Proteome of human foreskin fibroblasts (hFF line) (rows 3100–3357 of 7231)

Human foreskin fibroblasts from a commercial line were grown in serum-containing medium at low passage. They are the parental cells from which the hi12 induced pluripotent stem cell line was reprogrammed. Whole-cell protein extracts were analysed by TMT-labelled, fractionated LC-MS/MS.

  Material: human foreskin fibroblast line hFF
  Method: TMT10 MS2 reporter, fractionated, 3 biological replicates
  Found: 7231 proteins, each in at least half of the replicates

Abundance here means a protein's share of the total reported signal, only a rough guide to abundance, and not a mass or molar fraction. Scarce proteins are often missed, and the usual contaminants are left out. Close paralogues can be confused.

GALNS (N-acetylgalactosamine-6-sulfatase): 71 ppm; CDC23 (Cell division cycle protein 23 homolog): 71 ppm; NAB2 (NGFI-A-binding protein 2): 71 ppm; MFF (Mitochondrial fission factor): 71 ppm; FAF1 (FAS-associated factor 1): 71 ppm; TRAPPC4 (Trafficking protein particle complex subunit 4): 71 ppm; AASDHPPT (L-aminoadipate-semialdehyde dehydrogenase-phosphopantetheinyl transferase): 71 ppm; GIT1 (ARF GTPase-activating protein GIT1): 71 ppm; RPRD1B (Regulation of nuclear pre-mRNA domain-containing protein 1B): 71 ppm; PUM2 (Pumilio homolog 2): 71 ppm; ABHD16A (Phosphatidylserine lipase ABHD16A): 71 ppm; WDR6 (tRNA (34-2'-O)-methyltransferase regulator WDR6): 71 ppm; DRG1 (Developmentally-regulated GTP-binding protein 1): 71 ppm; ME2 (NAD-dependent malic enzyme, mitochondrial): 71 ppm; MGST1 (Microsomal glutathione S-transferase 1): 71 ppm; CPSF3 (Cleavage and polyadenylation specificity factor subunit 3): 71 ppm; FHIP2A (FHF complex subunit HOOK interacting protein 2A): 71 ppm; OTULIN (Ubiquitin thioesterase otulin): 71 ppm; PPAT (Amidophosphoribosyltransferase): 70 ppm; CCDC12 (Coiled-coil domain-containing protein 12): 70 ppm; MACROH2A2 (Core histone macro-H2A.2): 70 ppm; ATM (Serine-protein kinase ATM): 70 ppm; H1-0 (Histone H1.0): 70 ppm; GSTCD (Glutathione S-transferase C-terminal domain-containing protein): 70 ppm; AMPH (Amphiphysin): 70 ppm; POLE (DNA polymerase epsilon catalytic subunit A): 70 ppm.
INCENP (Inner centromere protein): 70 ppm; BCCIP (BRCA2 and CDKN1A-interacting protein): 70 ppm; GEMIN4 (Gem-associated protein 4): 70 ppm; TNRC6A (Trinucleotide repeat-containing gene 6A protein): 70 ppm; POLR3B (DNA-directed RNA polymerase III subunit RPC2): 70 ppm; MRTFB (Myocardin-related transcription factor B): 70 ppm; VLDLR (Very low-density lipoprotein receptor): 70 ppm; CALM3/CALM2/CALM1 (Calmodulin-3): 70 ppm; DCTN4 (Dynactin subunit 4): 70 ppm; BABAM1 (BRISC and BRCA1-A complex member 1): 70 ppm; CCDC43 (Coiled-coil domain-containing protein 43): 70 ppm; PEX11B (Peroxisomal membrane protein 11B): 70 ppm; TADA3 (Transcriptional adapter 3): 70 ppm; POLR1B (DNA-directed RNA polymerase I subunit RPA2): 70 ppm; ECM1 (Extracellular matrix protein 1): 70 ppm; PIH1D1 (PIH1 domain-containing protein 1): 70 ppm; EPHA2 (Ephrin type-A receptor 2): 70 ppm; AMOTL2 (Angiomotin-like protein 2): 70 ppm; SPR (Sepiapterin reductase): 70 ppm; LYN (Tyrosine-protein kinase Lyn): 70 ppm; ADAMTS1 (A disintegrin and metalloproteinase with thrombospondin motifs 1): 70 ppm; ATL1 (Atlastin-1): 70 ppm; NDUFB6 (NADH dehydrogenase [ubiquinone] 1 beta subcomplex subunit 6): 70 ppm; COMMD9 (COMM domain-containing protein 9): 70 ppm; TRAFD1 (TRAF-type zinc finger domain-containing protein 1): 70 ppm; CPSF4 (Cleavage and polyadenylation specificity factor subunit 4): 70 ppm.
BUB1B (Mitotic checkpoint serine/threonine-protein kinase BUB1 beta): 69 ppm; CHD1L (Chromodomain-helicase-DNA-binding protein 1-like): 69 ppm; VAMP3 (Vesicle-associated membrane protein 3): 69 ppm; SIL1 (Nucleotide exchange factor SIL1): 69 ppm; ODR4 (Protein odr-4 homolog): 69 ppm; RAP1A (Ras-related protein Rap-1A): 69 ppm; EIF2D (Eukaryotic translation initiation factor 2D): 69 ppm; STK39 (STE20/SPS1-related proline-alanine-rich protein kinase): 69 ppm; SKIC8 (Superkiller complex protein 8): 69 ppm; DUS2 (tRNA-dihydrouridine(20) synthase [NAD(P)+]-like): 69 ppm; EFL1 (Elongation factor-like GTPase 1): 69 ppm; ACOX1 (Peroxisomal acyl-coenzyme A oxidase 1): 69 ppm; NRBP1 (Nuclear receptor-binding protein): 69 ppm; COMMD5 (COMM domain-containing protein 5): 69 ppm; DPAGT1 (UDP-N-acetylglucosamine--dolichyl-phosphate N-acetylglucosaminephosphotransferase): 69 ppm; TOX4 (TOX high mobility group box family member 4): 69 ppm; UBE2Q1 (Ubiquitin-conjugating enzyme E2 Q1): 69 ppm; VPS8 (Vacuolar protein sorting-associated protein 8 homolog): 69 ppm; SLC35F6 (Solute carrier family 35 member F6): 69 ppm; NGLY1 (Peptide-N(4)-(N-acetyl-beta-glucosaminyl)asparagine amidase): 69 ppm; PAK1IP1 (p21-activated protein kinase-interacting protein 1): 69 ppm; BECN1 (Beclin-1): 69 ppm; MCCC2 (Methylcrotonoyl-CoA carboxylase beta chain, mitochondrial): 69 ppm; L1CAM (Neural cell adhesion molecule L1): 69 ppm; PPP4R1 (Serine/threonine-protein phosphatase 4 regulatory subunit 1): 69 ppm; PACSIN3 (Protein kinase C and casein kinase substrate in neurons protein 3): 69 ppm.
CDK1 (Cyclin-dependent kinase 1): 69 ppm; NIPSNAP3A/NIPSNAP3B (Protein NipSnap homolog 3A): 69 ppm; PKP4 (Plakophilin-4): 69 ppm; PDP1 ([Pyruvate dehydrogenase [acetyl-transferring]]-phosphatase 1, mitochondrial): 69 ppm; ITSN2 (Intersectin-2): 69 ppm; MAIP1 (m-AAA protease-interacting protein 1, mitochondrial): 69 ppm; HMGA1 (High mobility group protein HMG-I/HMG-Y): 69 ppm; SPTBN2 (Spectrin beta chain, non-erythrocytic 2): 69 ppm; BRAP (BRCA1-associated protein): 69 ppm; RASA2 (Ras GTPase-activating protein 2): 69 ppm; TANK (TRAF family member-associated NF-kappa-B activator): 69 ppm; OTUD4 (OTU domain-containing protein 4): 69 ppm; CHMP7 (Charged multivesicular body protein 7): 69 ppm; TTC4 (Tetratricopeptide repeat protein 4): 68 ppm; DMAP1 (DNA methyltransferase 1-associated protein 1): 68 ppm; GM2A (Ganglioside GM2 activator): 68 ppm; ARHGAP10 (Rho GTPase-activating protein 10): 68 ppm; ARL1 (ADP-ribosylation factor-like protein 1): 68 ppm; FN3K (Fructosamine-3-kinase): 68 ppm; SLC16A1 (Monocarboxylate transporter 1): 68 ppm; PPM1F (Protein phosphatase 1F): 68 ppm; GLMN (Glomulin): 68 ppm; PRPSAP2 (Phosphoribosyl pyrophosphate synthase-associated protein 2): 68 ppm; AFF4 (AF4/FMR2 family member 4): 68 ppm; THADA (tRNA (32-2'-O)-methyltransferase regulator THADA): 68 ppm; FTO (Alpha-ketoglutarate-dependent dioxygenase FTO): 68 ppm.
CYP20A1 (Cytochrome P450 20A1): 68 ppm; CHORDC1 (Cysteine and histidine-rich domain-containing protein 1): 68 ppm; NR2F2/NR2F1 (COUP transcription factor 2): 68 ppm; DHX8 (ATP-dependent RNA helicase DHX8): 68 ppm; OXR1 (Oxidation resistance protein 1): 68 ppm; COPZ1 (Coatomer subunit zeta-1): 68 ppm; GPALPP1 (GPALPP motifs-containing protein 1): 68 ppm; PTK2 (Focal adhesion kinase 1): 68 ppm; GRWD1 (Glutamate-rich WD repeat-containing protein 1): 68 ppm; TACO1 (Translational activator of cytochrome c oxidase 1): 68 ppm; RALGPS2 (Ras-specific guanine nucleotide-releasing factor RalGPS2): 68 ppm; HSPA6/HSPA7 (Heat shock 70 kDa protein 6): 68 ppm; PIN1 (Peptidyl-prolyl cis-trans isomerase NIMA-interacting 1): 68 ppm; TMED3 (Transmembrane emp24 domain-containing protein 3): 68 ppm; GNAI3 (Guanine nucleotide-binding protein G(i) subunit alpha-3): 68 ppm; CLMP (CXADR-like membrane protein): 68 ppm; IQGAP2 (Ras GTPase-activating-like protein IQGAP2): 68 ppm; KIF20B (Kinesin-like protein KIF20B): 68 ppm; PCDHGB5 (Protocadherin gamma-B5): 68 ppm; SEC62 (Translocation protein SEC62): 68 ppm; CD99 (CD99 antigen): 68 ppm; ELOC (Elongin-C): 68 ppm; EMG1 (Ribosomal RNA small subunit methyltransferase NEP1): 68 ppm; TECR (Very-long-chain enoyl-CoA reductase): 68 ppm; ARMC8 (Armadillo repeat-containing protein 8): 67 ppm; NID1 (Nidogen-1): 67 ppm.
FRMD4A (FERM domain-containing protein 4A): 67 ppm; HINT2 (Adenosine 5'-monophosphoramidase HINT2): 67 ppm; SNX7 (Sorting nexin-7): 67 ppm; MRPL38 (Large ribosomal subunit protein mL38): 67 ppm; ZEB2 (Zinc finger E-box-binding homeobox 2): 67 ppm; ARFRP1 (ADP-ribosylation factor-related protein 1): 67 ppm; PTDSS1 (Phosphatidylserine synthase 1): 67 ppm; HMG20A (High mobility group protein 20A): 67 ppm; SLU7 (Pre-mRNA-splicing factor SLU7): 67 ppm; NSUN5 (28S rRNA (cytosine-C(5))-methyltransferase): 67 ppm; COG7 (Conserved oligomeric Golgi complex subunit 7): 67 ppm; GCFC2 (Intron Large complex component GCFC2): 67 ppm; CNOT10 (CCR4-NOT transcription complex subunit 10): 67 ppm; TIMM21 (Mitochondrial import inner membrane translocase subunit Tim21): 67 ppm; SEPTIN8 (Septin-8): 67 ppm; PPP1R8 (Nuclear inhibitor of protein phosphatase 1): 67 ppm; RIPK2 (Receptor-interacting serine/threonine-protein kinase 2): 67 ppm; MAP2K4 (Dual specificity mitogen-activated protein kinase kinase 4): 67 ppm; LENG8 (Leukocyte receptor cluster member 8): 67 ppm; SGSH (N-sulphoglucosamine sulphohydrolase): 67 ppm; ARID1B (AT-rich interactive domain-containing protein 1B): 67 ppm; RCC1 (Regulator of chromosome condensation): 67 ppm; WDR75 (WD repeat-containing protein 75): 67 ppm; CDC42EP2 (Cdc42 effector protein 2): 67 ppm; TSPAN3 (Tetraspanin-3): 67 ppm; RBBP5 (Retinoblastoma-binding protein 5): 67 ppm.
SRPK2 (SRSF protein kinase 2): 67 ppm; RNASEL (2-5A-dependent ribonuclease): 67 ppm; EIF2B2 (Translation initiation factor eIF2B subunit beta): 67 ppm; TOR4A (Torsin-4A): 67 ppm; NAGLU (Alpha-N-acetylglucosaminidase): 67 ppm; DAZAP1 (DAZ-associated protein 1): 67 ppm; POLR2H (DNA-directed RNA polymerases I, II, and III subunit RPABC3): 67 ppm; CSNK1D (Casein kinase I isoform delta): 67 ppm; NAGA (Alpha-N-acetylgalactosaminidase): 67 ppm; SPC25 (Kinetochore protein Spc25): 67 ppm; SARS2 (Serine--tRNA ligase, mitochondrial): 67 ppm; GNB1L (Guanine nucleotide-binding protein subunit beta-like protein 1): 67 ppm; FNBP4 (Formin-binding protein 4): 67 ppm; RAD21 (Double-strand-break repair protein rad21 homolog): 67 ppm; PCBD1 (Pterin-4-alpha-carbinolamine dehydratase): 66 ppm; C8orf33 (UPF0488 protein C8orf33): 66 ppm; NDRG1 (Protein NDRG1): 66 ppm; TXNL4A (Thioredoxin-like protein 4A): 66 ppm; TRIM21 (E3 ubiquitin-protein ligase TRIM21): 66 ppm; ZNF462 (Zinc finger protein 462): 66 ppm; SPOUT1 (28S rRNA (uridine-N(3))-methyltransferase): 66 ppm; PPP3R1 (Calcineurin subunit B type 1): 66 ppm; GLUL (Glutamine synthetase): 66 ppm; NEPRO (Nucleolus and neural progenitor protein): 66 ppm; RALB (Ras-related protein Ral-B): 66 ppm; MED16 (Mediator of RNA polymerase II transcription subunit 16): 66 ppm.
KDSR (3-ketodihydrosphingosine reductase): 66 ppm; SRC (Proto-oncogene tyrosine-protein kinase Src): 66 ppm; ZHX2 (Zinc fingers and homeoboxes protein 2): 66 ppm; BYSL (Bystin): 66 ppm; ECI1 (Enoyl-CoA delta isomerase 1, mitochondrial): 66 ppm; CREBBP (CREB-binding protein): 66 ppm; KIN (DNA/RNA-binding protein KIN17): 66 ppm; GALNT7 (N-acetylgalactosaminyltransferase 7): 66 ppm; PCCA (Propionyl-CoA carboxylase alpha chain, mitochondrial): 66 ppm; IFIT2 (Interferon-induced protein with tetratricopeptide repeats 2): 66 ppm; UBXN1 (UBX domain-containing protein 1): 66 ppm; PNPLA6 (Patatin-like phospholipase domain-containing protein 6): 66 ppm; PRKAR2B (cAMP-dependent protein kinase type II-beta regulatory subunit): 65 ppm; SNU13 (NHP2-like protein 1): 65 ppm; USP34 (Ubiquitin carboxyl-terminal hydrolase 34): 65 ppm; WIZ (Protein Wiz): 65 ppm; MRPL43 (Large ribosomal subunit protein mL43): 65 ppm; AKAP8L (A-kinase anchor protein 8-like): 65 ppm; PPP1R2/PPP1R2B (Protein phosphatase inhibitor 2): 65 ppm; LIMD1 (LIM domain-containing protein 1): 65 ppm; SYVN1 (E3 ubiquitin-protein ligase synoviolin): 65 ppm; VRK2 (Serine/threonine-protein kinase VRK2): 65 ppm; SSNA1 (Microtubule nucleation factor SSNA1): 65 ppm; TRIM2 (Tripartite motif-containing protein 2): 65 ppm; DPH5 (Diphthine methyl ester synthase): 65 ppm; DENND4C (DENN domain-containing protein 4C): 65 ppm.
LAYN (Layilin): 65 ppm; KATNA1 (Katanin p60 ATPase-containing subunit A1): 65 ppm; SPPL2A (Signal peptide peptidase-like 2A): 65 ppm; TENM3 (Teneurin-3): 65 ppm; GTF2H1 (General transcription factor IIH subunit 1): 65 ppm; ATP11C (Phospholipid-transporting ATPase IG): 65 ppm; VAMP7 (Vesicle-associated membrane protein 7): 65 ppm; CDK6 (Cyclin-dependent kinase 6): 65 ppm; FCF1 (rRNA-processing protein FCF1 homolog): 65 ppm; TIMMDC1 (Complex I assembly factor TIMMDC1, mitochondrial): 65 ppm; TSC22D2 (TSC22 domain family protein 2): 65 ppm; LAMTOR3 (Ragulator complex protein LAMTOR3): 65 ppm; HEATR5A (HEAT repeat-containing protein 5A): 65 ppm; UNK (RING finger protein unkempt homolog): 65 ppm; ADD2 (Beta-adducin): 65 ppm; SAMHD1 (Deoxynucleoside triphosphate triphosphohydrolase SAMHD1): 65 ppm; LPXN (Leupaxin): 65 ppm; RIPOR1 (Rho family-interacting cell polarization regulator 1): 64 ppm; NIPSNAP1 (Protein NipSnap homolog 1): 64 ppm; NOL8 (Nucleolar protein 8): 64 ppm; HSPE1 (10 kDa heat shock protein, mitochondrial): 64 ppm; ATP5F1D (ATP synthase F(1) complex subunit delta, mitochondrial): 64 ppm; TECPR2 (Tectonin beta-propeller repeat-containing protein 2): 64 ppm; HACD2 (Very-long-chain (3R)-3-hydroxyacyl-CoA dehydratase 2): 64 ppm; NUP37 (Nucleoporin Nup37): 64 ppm; CTSC (Dipeptidyl peptidase 1): 64 ppm.
SLC25A20 (Mitochondrial carnitine/acylcarnitine carrier protein): 64 ppm; DHX57 (Putative ATP-dependent RNA helicase DHX57): 64 ppm; ZFC3H1 (Zinc finger C3H1 domain-containing protein): 64 ppm; NEMP1 (Nuclear envelope integral membrane protein 1): 64 ppm; BUD31 (Protein BUD31 homolog): 64 ppm; EFEMP2 (EGF-containing fibulin-like extracellular matrix protein 2): 64 ppm; SLC1A4 (Neutral amino acid transporter A): 64 ppm; SETD7 (Histone-lysine N-methyltransferase SETD7): 64 ppm; SGPL1 (Sphingosine-1-phosphate lyase 1): 64 ppm; GPSM1 (G-protein-signaling modulator 1): 64 ppm; GGA2 (ADP-ribosylation factor-binding protein GGA2): 64 ppm; TNIP1 (TNFAIP3-interacting protein 1): 64 ppm; FASTKD5 (FAST kinase domain-containing protein 5, mitochondrial): 64 ppm; BCAT1 (Branched-chain-amino-acid aminotransferase, cytosolic): 64 ppm; COL2A1 (Collagen alpha-1(II) chain): 64 ppm; GABARAPL2 (Gamma-aminobutyric acid receptor-associated protein-like 2): 64 ppm; ZCCHC8 (Zinc finger CCHC domain-containing protein 8): 64 ppm; TRAPPC11 (Trafficking protein particle complex subunit 11): 64 ppm; ERCC5 (DNA excision repair protein ERCC-5): 64 ppm; ZC3H4 (Zinc finger CCCH domain-containing protein 4): 64 ppm; SHMT1 (Serine hydroxymethyltransferase, cytosolic): 64 ppm; DCXR (L-xylulose reductase): 64 ppm; CASP2 (Caspase-2): 64 ppm; RPP30 (Ribonuclease P protein subunit p30): 64 ppm.